== Proteins of seedless oil palm (Elaeis guineensis) fruit mesocarp at 95 days after pollination (rows 1–248 of 7444) ==

Fleshy mesocarp was taken from developing fruits of a seedless oil palm 95 days after pollination, an early stage before the main phase of oil accumulation. The mesocarp is the oil-rich outer flesh of the palm fruit and the source of palm oil. Fruits from one bunch were pooled, and total protein was measured by data-independent label-free mass spectrometry.

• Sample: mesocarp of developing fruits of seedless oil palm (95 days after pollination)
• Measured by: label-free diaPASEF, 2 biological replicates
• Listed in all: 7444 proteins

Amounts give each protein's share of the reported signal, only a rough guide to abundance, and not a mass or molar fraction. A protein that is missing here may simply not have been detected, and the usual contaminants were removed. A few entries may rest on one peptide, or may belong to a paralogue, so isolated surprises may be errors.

rank	id	description	abundance (ppm)
1	ncbi_105056845	XP_010937482.1 PLAT domain-containing protein 3	35000
2	ncbi_105053474	XP_010932961.1 mannose/glucose-specific lectin isoform X1	14000
3	ncbi_105036105	XP_010910148.1 polyphenol oxidase, chloroplastic	12000
4	ncbi_105060174	XP_010942084.1 ubiquitin-NEDD8-like protein RUB2 isoform X1	9100
5	ncbi_105045344	XP_010921891.1 glucan endo-1,3-beta-glucosidase	8300
6	ncbi_105059616	XP_010941286.1 peptidyl-prolyl cis-trans isomerase CYP19-1	7800
7	ncbi_105057698	XP_010938694.1 superoxide dismutase	7600
8	ncbi_105045129	XP_010921586.1 polyphenol oxidase, chloroplastic	7500
9	ncbi_105038640	XP_010912810.1 extracellular ribonuclease LE	7300
10	ncbi_105034165	XP_010907515.1 L-ascorbate peroxidase, cytosolic	7100
11	ncbi_105037218	XP_010911210.1 probable aquaporin TIP1-1	6900
12	ncbi_105060075	XP_019711280.1 pathogenesis-related protein PRB1-3	6600
13	ncbi_105041071	XP_010916166.1 14-3-3-like protein	6000
14	ncbi_105034682	XP_010908222.1 peroxidase 3	5600
15	ncbi_105036434	XP_010910504.1 elongation factor 1-alpha	5500
16	ncbi_105045204	XP_010921684.1 translationally-controlled tumor protein homolog	5000
17	ncbi_105053561	XP_010933076.1 enolase 2	4800
18	ncbi_105053060	XP_010932378.1 20 kDa chaperonin, chloroplastic	4700
19	ncbi_105059944	XP_010941777.1 superoxide dismutase	4500
20	ncbi_105051770	XP_010930670.1 protein disulfide-isomerase	4500
21	ncbi_105056980	XP_019710355.1 histone H2B	4500
22	ncbi_105049575	XP_010927580.1 fructose-bisphosphate aldolase 1, cytoplasmic	4400
23	ncbi_105045506	XP_010922112.2 calmodulin-7	4400
24	ncbi_105039262	XP_010913656.1 histone H4	4400
25	ncbi_105052269	XP_010931330.1 peroxidase 4	4400
26	ncbi_105051363	XP_010930058.1 glyceraldehyde-3-phosphate dehydrogenase 2, cytosolic	4100
27	ncbi_105039793	XP_010914368.1 histone H2AX	4000
28	ncbi_105033103	XP_010906056.1 60S acidic ribosomal protein P1	4000
29	ncbi_105053337	XP_010932739.1 thioredoxin H1	3900
30	ncbi_105061027	XP_010943242.3 probable plastid-lipid-associated protein 2, chloroplastic	3900
31	ncbi_105053650	XP_029123019.1 photosystem I reaction center subunit IV A, chloroplastic-like	3800
32	ncbi_105050188	XP_010928413.1 probable plastid-lipid-associated protein 2, chloroplastic	3800
33	ncbi_105052078	XP_010931083.1 2-Cys peroxiredoxin BAS1, chloroplastic	3700
34	ncbi_105042992	XP_010918679.1 ruBisCO large subunit-binding protein subunit alpha isoform X1	3700
35	ncbi_105056954	XP_010937646.1 heat shock cognate 70 kDa protein 2	3600
36	ncbi_105045883	XP_010922613.1 ferritin-4, chloroplastic	3600
37	ncbi_105048467	XP_010926076.1 ATP synthase subunit beta, mitochondrial	3500
38	ncbi_105033883	XP_010907155.1 60S acidic ribosomal protein P2B	3200
39	ncbi_105038335	XP_010912406.1 actin-101	3200
40	ncbi_105036044	XP_010910081.1 defensin Ec-AMP-D2	3100
41	ncbi_105034654		3000
42	ncbi_105041028	XP_010916124.1 LOW QUALITY PROTEIN: early nodulin-like protein 1	3000
43	ncbi_105058208	XP_010939369.1 transcription termination factor MTERF6, chloroplastic/mitochondrial	2900
44	ncbi_105053933	XP_010933580.1 nucleoside diphosphate kinase B	2900
45	ncbi_105042312	XP_010917767.1 BURP domain-containing protein 6	2900
46	ncbi_105034341	XP_010907769.1 nucleoside diphosphate kinase 2, chloroplastic	2900
47	ncbi_105042890	XP_010918555.1 probable phospholipid hydroperoxide glutathione peroxidase	2900
48	ncbi_105039804	XP_010914386.2 uncharacterized protein LOC105039804	2800
49	ncbi_105051990		2700
50	ncbi_105047157	XP_010924265.1 50S ribosomal protein L12, chloroplastic-like	2700
51	ncbi_105048762	XP_010926507.1 non-specific lipid-transfer protein 2	2600
52	ncbi_105050260	XP_010928515.1 fasciclin-like arabinogalactan protein 7	2600
53	ncbi_105054906	NP_001306842.1 catalase isozyme 2	2600
54	ncbi_105053082	XP_010932447.1 mitochondrial outer membrane protein porin 1	2500
55	ncbi_105057687	NP_001306845.1 elongation factor 1-beta-like	2500
56	ncbi_105056157	XP_010936568.1 phosphoglycerate kinase 3, cytosolic	2500
57	ncbi_105051365	XP_010930060.1 stromal 70 kDa heat shock-related protein, chloroplastic	2400
58	ncbi_105038792	XP_010912997.1 photosynthetic NDH subunit of lumenal location 5, chloroplastic	2400
59	ncbi_105043835	XP_010919889.1 cytochrome c oxidase subunit 5b-2, mitochondrial isoform X1	2400
60	ncbi_105059108	XP_010940621.1 ruBisCO large subunit-binding protein subunit alpha isoform X1	2400
61	ncbi_105044322	XP_010920478.1 malate dehydrogenase	2300
62	ncbi_105044336	XP_010920490.1 mannose-specific lectin	2300
63	ncbi_105043923	XP_010919953.1 subtilisin-like protease SBT1.7	2300
64	ncbi_105035532	XP_010909417.1 ruBisCO large subunit-binding protein subunit beta, chloroplastic	2200
65	ncbi_105053008	XP_010932308.1 stromal 70 kDa heat shock-related protein, chloroplastic	2200
66	ncbi_105049817	XP_010927880.1 uncharacterized protein LOC105049817	2200
67	ncbi_105045462	XP_010922051.1 10 kDa chaperonin, mitochondrial	2200
68	ncbi_105050202	XP_010928434.1 enoyl-[acyl-carrier-protein] reductase	2200
69	ncbi_105041435	XP_010916710.1 cytochrome c oxidase subunit 6b-1	2200
70	ncbi_105037578	XP_010911525.3 protein IN2-1 homolog B isoform X1	2200
71	ncbi_105045280	XP_010921812.1 40S ribosomal protein S21	2200
72	ncbi_105038457	XP_010912571.1 malate dehydrogenase, mitochondrial	2100
73	ncbi_105042161	XP_010917572.1 protein YLS3	2100
74	ncbi_105059069	XP_010940533.1 superoxide dismutase	2100
75	ncbi_105045320	XP_010921860.1 nascent polypeptide-associated complex subunit alpha-like protein 1	2000
76	ncbi_105052915	XP_010932205.1 oryzain alpha chain	2000
77	ncbi_105057499	XP_010938431.1 glutathione S-transferase 3	2000
78	ncbi_105044458	XP_010920675.1 peroxiredoxin-2C	2000
79	ncbi_105034336	XP_010907760.1 glyceraldehyde-3-phosphate dehydrogenase, cytosolic	2000
80	ncbi_105052526	XP_010931659.1 60S ribosomal protein L22-2	2000
81	ncbi_105035712	XP_010909683.1 CBS domain-containing protein CBSX3, mitochondrial	1900
82	ncbi_105034448	XP_010907928.1 enolase	1900
83	ncbi_105060661	XP_029116439.1 elongation factor 1-delta 1	1900
84	ncbi_105038220	XP_010912250.1 60S acidic ribosomal protein P2B	1800
85	ncbi_105049098	XP_010926957.1 40S ribosomal protein S12	1800
86	ncbi_105054303	XP_029123240.1 uncharacterized protein LOC105054303	1800
87	ncbi_105048335	XP_010925927.1 plasma membrane-associated cation-binding protein 1	1800
88	ncbi_105058073	XP_010939158.1 PLASMODESMATA CALLOSE-BINDING PROTEIN 3	1800
89	ncbi_105061263	XP_010943567.1 probable lipoxygenase 8, chloroplastic	1800
90	ncbi_105043809	XP_010919828.1 ATP synthase subunit delta', mitochondrial	1700
91	ncbi_105044666	XP_010920944.1 L-ascorbate peroxidase, cytosolic	1700
92	ncbi_105038505	XP_010912630.1 alcohol dehydrogenase 1	1700
93	ncbi_105045334	XP_010921881.1 V-type proton ATPase subunit G	1700
94	ncbi_105040036	XP_010914719.1 peroxidase 5	1700
95	ncbi_105039460	XP_010913914.2 linoleate 13S-lipoxygenase 2-1, chloroplastic	1700
96	ncbi_105041622	XP_010916888.1 annexin D1 isoform X1	1700
97	ncbi_105032408	XP_010905155.1 FK506-binding protein 2	1700
98	ncbi_105046447	XP_010923339.2 uncharacterized protein LOC105046447	1700
99	ncbi_105049560	XP_010927551.1 28 kDa ribonucleoprotein, chloroplastic	1600
100	ncbi_105033671	XP_010906864.1 eukaryotic translation initiation factor 5A	1600
101	ncbi_105045323	XP_010921862.1 elongation factor 1-beta	1600
102	ncbi_105037434	XP_010911401.1 Bowman-Birk type trypsin inhibitor	1600
103	ncbi_105044500	XP_010920727.1 probable glutathione S-transferase DHAR1, cytosolic isoform X1	1600
104	ncbi_105060073	XP_010941967.1 pathogenesis-related protein PRB1-3	1500
105	ncbi_105044685	XP_010920978.1 protein IN2-1 homolog B	1500
106	ncbi_105058161	XP_010939297.1 glycine-rich RNA-binding protein GRP2A	1500
107	ncbi_105059802	XP_010941551.1 60S acidic ribosomal protein P0	1500
108	ncbi_105042857	XP_019705677.1 luminal-binding protein isoform X1	1500
109	ncbi_105042870	XP_010918518.1 membrane steroid-binding protein 1	1500
110	ncbi_105051883	XP_010930830.1 fructose-bisphosphate aldolase, chloroplastic	1500
111	ncbi_105038265	XP_010912312.1 40S ribosomal protein S14	1500
112	ncbi_105046859	XP_010923900.1 reactive Intermediate Deaminase A, chloroplastic	1500
113	ncbi_105038200	XP_010912227.1 peroxiredoxin-2E-1, chloroplastic	1500
114	ncbi_105042032	XP_010917439.1 20 kDa chaperonin, chloroplastic	1500
115	ncbi_105044809	NP_001306839.1 superoxide dismutase	1500
116	ncbi_105058086	XP_010939180.1 glycine-rich RNA-binding protein blt801	1500
117	ncbi_105038668	XP_010912845.1 succinate dehydrogenase subunit 5, mitochondrial isoform X1	1400
118	ncbi_105045696	XP_019706236.1 probable mediator of RNA polymerase II transcription subunit 37c	1400
119	ncbi_105034245	XP_010907619.3 probable ATP synthase 24 kDa subunit, mitochondrial	1400
120	ncbi_105058711	XP_010940031.1 ATP synthase subunit O, mitochondrial	1400
121	ncbi_105055260	XP_010935335.1 UTP--glucose-1-phosphate uridylyltransferase	1400
122	ncbi_105061558	XP_010943947.1 dormancy-associated protein 1	1400
123	ncbi_105043681	XP_010919638.1 PLAT domain-containing protein 3	1300
124	ncbi_105047843	XP_010925249.1 cytochrome c oxidase subunit 5b-2, mitochondrial	1300
125	ncbi_105051393	XP_010930130.1 adenylate kinase 4	1300
126	ncbi_105038975	XP_010913224.1 heat shock protein 81-1-like	1300
127	ncbi_105050475	XP_010928813.1 probable plastid-lipid-associated protein 13, chloroplastic	1300
128	ncbi_105037015	XP_010911022.1 histone H1	1300
129	ncbi_105060306	XP_010942271.1 fasciclin-like arabinogalactan protein 2	1300
130	ncbi_105035031	XP_010908721.1 5-methyltetrahydropteroyltriglutamate--homocysteine methyltransferase 1	1300
131	ncbi_105046125	XP_010922940.1 14 kDa zinc-binding protein	1300
132	ncbi_105051367	XP_010930062.1 3-oxoacyl-[acyl-carrier-protein] reductase 4	1300
133	ncbi_105061389	XP_010943716.1 monodehydroascorbate reductase 3, cytosolic	1300
134	ncbi_105059691	XP_010941404.1 chitinase 1	1200
135	ncbi_105035241	XP_010909027.1 cysteine proteinase inhibitor 6	1200
136	ncbi_105047285	XP_010924448.1 profilin-2	1200
137	ncbi_105057703	AEQ94100.1 putative plastid ACP synthase, partial	1200
138	ncbi_105059087	XP_010940561.1 protein SRC2	1200
139	ncbi_105055149	XP_010935193.1 mavicyanin	1200
140	ncbi_105054879	XP_010934817.1 cytochrome b-c1 complex subunit 7-2	1200
141	ncbi_105053046	XP_010932352.1 40S ribosomal protein SA	1200
142	ncbi_105056773	XP_010937379.1 14-3-3-like protein B	1200
143	ncbi_105039328	XP_010913749.1 allene oxide synthase 2	1200
144	ncbi_105044400	XP_010920579.1 triosephosphate isomerase, cytosolic	1200
145	ncbi_105044285	XP_010920408.1 60S ribosomal protein L12	1100
146	ncbi_105047447	XP_010924672.1 elongation factor 2	1100
147	ncbi_105044287	XP_010920409.1 uncharacterized protein LOC105044287	1100
148	ncbi_105035493	XP_010909363.1 glutamine synthetase nodule isozyme	1100
149	ncbi_105036492	XP_010910557.1 alcohol dehydrogenase 1	1100
150	ncbi_105037772	XP_010911698.1 subtilisin-like protease SBT1.7	1100
151	ncbi_105050712	XP_010929132.1 temperature-induced lipocalin-1	1100
152	ncbi_105032365	XP_010905109.1 remorin	1100
153	ncbi_105045668	XP_010922334.1 mitochondrial import inner membrane translocase subunit Tim9	1100
154	ncbi_105055679	XP_010935901.1 malate dehydrogenase, cytoplasmic	1100
155	ncbi_105053212	XP_029122884.1 14-3-3-like protein isoform X1	1100
156	ncbi_105043482	XP_010919345.1 heat shock 70 kDa protein, mitochondrial	1100
157	ncbi_105035424	XP_010909272.1 uncharacterized protein LOC105035424	1100
158	ncbi_105057603	XP_010938557.1 aspartyl protease AED3	1100
159	ncbi_105047072	XP_010924166.1 oxygen-evolving enhancer protein 1, chloroplastic	1000
160	ncbi_12079457	YP_006073089.1 ATP synthase CF1 alpha subunit	1000
161	ncbi_105040429	XP_010915243.1 V-type proton ATPase subunit B 2	1000
162	ncbi_105059479	XP_010941080.1 heat shock protein 83	1000
163	ncbi_105056475	XP_010936991.1 uncharacterized protein LOC105056475	1000
164	ncbi_105052660	XP_010931859.1 lactoylglutathione lyase	1000
165	ncbi_105045274	XP_010921802.1 glutathione S-transferase 3	1000
166	ncbi_105043250	XP_010919026.1 peroxidase 5	980
167	ncbi_105052861	XP_010932133.1 heat shock 70 kDa protein, mitochondrial	980
168	ncbi_105047909	XP_010925342.1 ATP synthase subunit d, mitochondrial	970
169	ncbi_105050014	XP_010928158.1 heat shock protein 81-1	970
170	ncbi_105032394	XP_010905139.1 adenosylhomocysteinase	960
171	ncbi_105055099	XP_010935116.1 ubiquitin-conjugating enzyme E2-17 kDa isoform X1	960
172	ncbi_105047712	XP_010925060.1 hypersensitive-induced response protein 1	960
173	ncbi_105038599	XP_029118427.1 2-alkenal reductase (NADP(+)-dependent)	950
174	ncbi_105032150	XP_010904819.1 probable glutathione S-transferase GSTF1	950
175	ncbi_105032477	XP_010905235.1 dehydrin DHN1	940
176	ncbi_105050418	XP_010928724.1 V-type proton ATPase catalytic subunit A	940
177	ncbi_105038211	XP_010912239.1 fructose-bisphosphate aldolase 1, cytoplasmic	930
178	ncbi_105040594	XP_010915489.1 peroxidase P7	930
179	ncbi_105043765	XP_010919758.1 nucleoside diphosphate kinase B	920
180	ncbi_105058008	XP_010939062.1 eukaryotic translation initiation factor 5A	920
181	ncbi_105039832	XP_010914424.1 40S ribosomal protein S21	910
182	ncbi_105040159	XP_010914864.1 embryo-specific protein ATS3B	900
183	ncbi_105044074	XP_010920172.1 trans-resveratrol di-O-methyltransferase	890
184	ncbi_105040850	XP_010915872.1 bark storage protein A	890
185	ncbi_105037281	XP_010925147.1 subtilisin-like protease SBT1.7	890
186	ncbi_105057679	XP_010938666.1 S-formylglutathione hydrolase	890
187	ncbi_105032360	XP_010905101.1 elongation factor 2 isoform X1	880
188	ncbi_105039216	XP_010913595.1 heat shock factor-binding protein	870
189	ncbi_105050749	XP_010929184.1 probable steroid-binding protein 3	870
190	ncbi_105042628	XP_010918213.1 dehydrin DHN1	870
191	ncbi_105055126	XP_010935156.1 uncharacterized protein LOC105055126	870
192	ncbi_105040509	XP_010915365.1 acid phosphatase 1	860
193	ncbi_105035496	XP_010909370.1 protein DJ-1 homolog D	850
194	ncbi_105045224	XP_010921726.1 acyl carrier protein 1, chloroplastic isoform X1	850
195	ncbi_105058405	XP_010939631.1 annexin D1	850
196	ncbi_105051975	XP_010930945.1 cationic peroxidase SPC4	840
197	ncbi_105039915	XP_010914538.1 probable protein disulfide-isomerase A6	840
198	ncbi_105040661	XP_010915605.1 malate dehydrogenase, mitochondrial	840
199	ncbi_105043813	XP_010919833.1 10 kDa chaperonin 1, chloroplastic	830
200	ncbi_105032409	XP_010905156.1 70 kDa peptidyl-prolyl isomerase	830
201	ncbi_105034828	XP_010908426.1 remorin isoform X1	830
202	ncbi_105040673	XP_019704574.1 protein trichome birefringence-like 42 isoform X1	830
203	ncbi_105056664	XP_010937251.1 proteasome subunit alpha type-5	820
204	ncbi_105045658	XP_010922320.1 triosephosphate isomerase, cytosolic isoform X1	810
205	ncbi_105060161	XP_010942073.1 uncharacterized protein LOC105060161	810
206	ncbi_105061135	XP_010943402.1 lactoylglutathione lyase	810
207	ncbi_105044281	XP_010920402.1 protein disulfide isomerase-like 1-4	810
208	ncbi_105055980	XP_010936330.1 probable mitochondrial-processing peptidase subunit beta, mitochondrial	800
209	ncbi_105035433	XP_010909285.1 uncharacterized protein LOC105035433	800
210	ncbi_105042372	XP_010917850.1 5-methyltetrahydropteroyltriglutamate--homocysteine methyltransferase 1	790
211	ncbi_105039219	XP_010913597.1 enolase 1, chloroplastic	790
212	ncbi_105046234	XP_029120746.1 high mobility group B protein 1	790
213	ncbi_105045422	XP_010921997.1 uncharacterized protein LOC105045422 isoform X1	790
214	ncbi_105041662	XP_010916944.1 allene oxide cyclase, chloroplastic	780
215	ncbi_105055192	XP_010935242.1 chitin elicitor-binding protein	780
216	ncbi_105048995	XP_010926828.1 nuclear transport factor 2A isoform X1	770
217	ncbi_105041273	XP_010916468.1 leucine-rich repeat extensin-like protein 2	770
218	ncbi_105058971	XP_010940366.1 cytochrome c1-2, heme protein, mitochondrial isoform X1	770
219	ncbi_105048182	XP_010925701.1 ketol-acid reductoisomerase, chloroplastic isoform X1	760
220	ncbi_105051372	XP_010930075.1 succinate dehydrogenase subunit 5, mitochondrial isoform X1	760
221	ncbi_105051809	XP_010930723.2 probable L-ascorbate peroxidase 6, chloroplastic/mitochondrial isoform X1	760
222	ncbi_105043688	XP_010919649.1 uncharacterized protein LOC105043688	760
223	ncbi_105055072	XP_010935079.1 endoplasmin homolog	750
224	ncbi_105039485	XP_010913950.1 ADP,ATP carrier protein 1, mitochondrial	750
225	ncbi_105034492	XP_010907984.1 methyl-CpG-binding domain-containing protein 11 isoform X1	740
226	ncbi_105052993	XP_010932289.1 fructose-bisphosphate aldolase 1, cytoplasmic	730
227	ncbi_105043987	XP_029120042.1 ruBisCO large subunit-binding protein subunit beta, chloroplastic isoform X1	730
228	ncbi_105035979	XP_010910002.1 alpha-galactosidase 1	730
229	ncbi_105051085	XP_010929675.1 alpha-mannosidase At3g26720	730
230	ncbi_105057324	XP_019710200.1 probable NADH dehydrogenase [ubiquinone] 1 alpha subcomplex subunit 5, mitochondrial	730
231	ncbi_105045463	XP_010922052.1 10 kDa chaperonin, mitochondrial isoform X1	720
232	ncbi_105051238	XP_010929878.1 putative aconitate hydratase, cytoplasmic	720
233	ncbi_105036469	XP_010910537.1 LOW QUALITY PROTEIN: beta-galactosidase 6-like	720
234	ncbi_105036261	XP_010910325.1 nascent polypeptide-associated complex subunit beta	720
235	ncbi_105041200	XP_010916365.1 alpha-xylosidase 1	720
236	ncbi_105060398	XP_010942381.1 ATP-dependent Clp protease ATP-binding subunit ClpA homolog CD4B, chloroplastic	720
237	ncbi_105052189	XP_029122610.1 tropinone reductase homolog At5g06060 isoform X1	720
238	ncbi_105051849	XP_010930785.1 dirigent protein 22	720
239	ncbi_105056297	XP_010936744.2 LOW QUALITY PROTEIN: formate dehydrogenase, mitochondrial	720
240	ncbi_105033155	XP_010906139.1 PLASMODESMATA CALLOSE-BINDING PROTEIN 3	710
241	ncbi_105049532	XP_010927504.1 oryzain alpha chain	700
242	ncbi_105052200	XP_010931237.1 tropinone reductase homolog At5g06060-like	700
243	ncbi_105053351	XP_010911769.1 40S ribosomal protein S18	700
244	ncbi_105046768	XP_019706731.1 uncharacterized protein LOC105046768 isoform X1	690
245	ncbi_105061324	XP_029116599.1 acyl-CoA-binding protein isoform X1	690
246	ncbi_114912590	XP_010931125.1 uncharacterized protein LOC114912590	690
247	ncbi_105053778	XP_010933361.1 probable aquaporin PIP2-6	690
248	ncbi_105050763	XP_010929208.1 cytochrome c oxidase subunit 6b-3 isoform X1	690

At this early stage the most abundant proteins include defence and oxidative-stress proteins such as polyphenol oxidases, superoxide dismutases, peroxidases, a glucan endo-1,3-beta-glucosidase and a pathogenesis-related protein. Photosynthetic and plastid proteins such as a photosystem I subunit, plastid-lipid-associated proteins and chloroplast chaperonins also rank high, which fits a still-green fruit flesh.